Cyp3a25 (Cytochrome P450 3A25) in Mus musculus [O09158]

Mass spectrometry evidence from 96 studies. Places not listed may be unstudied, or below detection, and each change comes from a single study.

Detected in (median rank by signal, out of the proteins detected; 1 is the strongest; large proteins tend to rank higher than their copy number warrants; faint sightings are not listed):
- hepatocytes	rank 1400 of 6600 (3 studies, 1300 to 3200)
- liver	rank 1500 of 5100 (80 studies, middle half 1100 to 1800)
- small intestine	rank 2100 of 6000 (2 studies, 2000 to 2200)
- jejunum	rank 2800 of 7600 (2 studies, 1900 to 3600)
- intestine	rank 2300 of 4500 (3 studies, 1900 to 2700)
- small intestine epithelium	rank 2400 of 4200 (2 studies, 2300 to 2500)

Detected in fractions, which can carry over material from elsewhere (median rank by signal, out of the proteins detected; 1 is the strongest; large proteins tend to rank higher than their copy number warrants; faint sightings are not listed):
- intestine, integral membranes	rank 130 of 1900 (1 study)
- liver, mitochondria	rank 440 of 2500 (2 studies, 430 to 450)
- liver, cytoplasm	rank 1400 of 6600 (1 study)

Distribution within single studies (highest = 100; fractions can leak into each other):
- liver 100, brain 11, kidney 8
- liver 100, brain 13, kidney 11
- liver 100, small intestine 77

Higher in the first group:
- differentiated enterocyte-like state (Wnt inhibition with IWP-2) vs crypt-like state (Wnt stimulation with CHIR99021), in mini-gut organoids grown from mouse Lgr5+ intestinal stem cells in Matrigel: 160-fold (n=3)
- differentiated (Wnt inhibition, IWP-2) vs crypt-like (Wnt stimulation, CHIR99021), in mini-gut organoids grown in Matrigel from mouse Lgr5+ intestinal stem cells: 180-fold (n=3)
- Apc/Smad4 intestinal cancer cachexia vs wild-type littermates, males, in liver of C57BL/6N-background mice: 1.3-fold (n=2)
- 4 weeks vs 1 week of age, in liver of C57BL/6J mice: 1.9-fold (n=10)
- lanifibranor (30 mg/kg, 21 days) vs vehicle, in liver of female Lal-/- (lysosomal acid lipase-deficient) mice: 2.6-fold (n=4)
- p62 T352A knock-in vs p62 wild type, both with hepatocyte Atg7 knockout, in cytoplasmic fraction of livers from 3-month-old C57BL/6 mice: 3.4-fold
- high-fat diet vs low-fat diet, in liver of mice: 1.6-fold (n=5)
- 24 h 2D culture of primary hepatocytes vs whole liver, in primary hepatocytes isolated from liver of adult male C57BL/6NTac mice and 2D-cultured vs liver of adult male C57BL/6NTac mice: 3.3-fold (n=8)
- dietary restriction vs ad libitum feeding, in small intestinal crypts of young mice: 1.6-fold (n=4)

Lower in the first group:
- 4 weeks vs 1 week of age, in brain of C57BL/6J mice: 2-fold (n=9)
- DEN-induced tumor vs saline-treated liver, in mitochondria isolated from liver of adult C3H/HeJ mice: 1.5-fold (n=8)
- CDAHFD vs regular chow, in liver of mice: 1.6-fold (n=6)
- CGI-58 ASO vs control ASO, both on CDAHFD, in liver of mice fed a choline-deficient, L-amino acid-defined, high-fat diet: 1.6-fold (n=6)
- CCl4 vs olive oil control, in liver of male C57BL/6 mice: 1.3-fold (n=3)
- HPRT1 DsiRNA lipid nanoparticles vs no lipid nanoparticles, wild type, in liver of mice: 4.3-fold (n=3)
- HPRT1 DsiRNA lipid nanoparticles vs no lipid nanoparticles, LDLR knockout, in liver of mice: 3-fold (n=3)
- IMT vs vehicle, both on a chow diet, in ultrapure mitochondria isolated from liver of adult male C57BL/6N mice on a chow diet: 2-fold (n=3)
- IMT vs vehicle, both on a high-fat diet, in ultrapure mitochondria isolated from liver of adult male C57BL/6N mice on a high-fat diet: 1.6-fold (n=3)
- hepatocyte Tsc1 knockout with RagA GTP vs wild type, in livers of adult female mice after 24 h fasting: 1.9-fold (n=4)
- advanced NASH (fibrotic) vs normal, in liver of mice: 2.4-fold (n=8)
- liver-specific Lonp1 knockout vs wild type, in liver of mice: 2-fold (n=3)
- hepatocyte-specific Atg7 knockout vs control, in cytoplasmic fraction of livers from 3-month-old C57BL/6 mice: 3.7-fold

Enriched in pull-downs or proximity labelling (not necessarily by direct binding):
- probe 3ga-labelled enrichment vs no-probe control, in streptavidin enrichments from pieces of mouse liver incubated with clickable probes: 2.2-fold (n=6)

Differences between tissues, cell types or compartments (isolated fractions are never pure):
- villi vs crypts, both pair-fed, in Mus musculus: quantified only in Villi pair-fed (n=7)
- kidney vs liver, ZT10, in Mus musculus nuclear extract: quantified only in Liver ZT10 (n=3)
- liver vs brain, in Mus musculus: 9.2-fold higher (n=2)
- liver vs brain, in Mus musculus: 7.6-fold higher (n=2)